**Mouse gastrocnemius muscle metabolites under continuous isoflurane versus after cervical dislocation**

Fasted adult male C57BL/6J mice were either kept under continuous isoflurane, a volatile inhaled anesthetic, while gastrocnemius muscle was removed, or killed by cervical dislocation before dissection. Tissue was frozen within minutes, and polar metabolites were measured by HILIC LC-MS in negative mode. In the dislocation group, muscle loses blood flow before it is frozen.

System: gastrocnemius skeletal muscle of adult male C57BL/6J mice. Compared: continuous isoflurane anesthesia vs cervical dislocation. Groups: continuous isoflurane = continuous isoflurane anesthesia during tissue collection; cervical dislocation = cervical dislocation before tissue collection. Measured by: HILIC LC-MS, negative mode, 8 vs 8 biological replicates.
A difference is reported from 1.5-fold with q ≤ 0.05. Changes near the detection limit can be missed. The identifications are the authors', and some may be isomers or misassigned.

Of 64 compounds compared, 2 were higher and 6 lower in “continuous isoflurane” than in “cervical dislocation”.

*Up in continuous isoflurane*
Phosphocreatine: 1.6x, 8/8 agree; Citric acid: 1.5x, 8/8 agree.

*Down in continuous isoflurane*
Succinic acid: 5.5x, 8/8 agree; Hexose phosphate: 4.6x, 8/8 agree; Lactic acid: 2.6x, 8/8 agree; Glycerol 3-phosphate: 2.5x, 8/8 agree; Alanine: 1.6x, 8/8 agree; ADP: 1.5x, 8/8 agree.

Succinate, hexose phosphate, lactate and glycerol 3-phosphate are lower and phosphocreatine higher under isoflurane. This largely reflects post-mortem ischemia in the dislocation group rather than a specific drug action, and ketamine and pentobarbital anesthesia give the same pattern.